Opalin, Opalin in Rattus norvegicus

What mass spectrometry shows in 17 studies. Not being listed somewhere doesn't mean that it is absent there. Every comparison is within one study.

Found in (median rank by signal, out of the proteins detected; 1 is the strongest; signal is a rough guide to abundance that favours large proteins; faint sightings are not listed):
cerebellar white matter: rank 830 of 4900 (1 study)
cerebral cortex: rank 880 of 3900 (1 study)
brain: rank 850 of 3600 (4 studies, 180 to 1200)
hippocampus: rank 1200 of 4600 (8 studies, middle half 910 to 1700)
frontal cortex: rank 1400 of 4800 (1 study)
neocortex: rank 1800 of 3300 (1 study)
nucleus accumbens: rank 2500 of 5900 (2 studies, 2100 to 2900)
medial amygdala: rank 2700 of 4500 (1 study)
medial prefrontal cortex: rank 2900 of 4500 (1 study)
cerebellum molecular layer: rank 3300 of 5100 (1 study)

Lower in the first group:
NHE6 knockout vs wild type — hippocampus of 8.5-month-old male rats — 1.6-fold (n=7)

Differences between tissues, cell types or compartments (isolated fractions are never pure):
brain vs liver — Rattus norvegicus — quantified only in brain (n=3)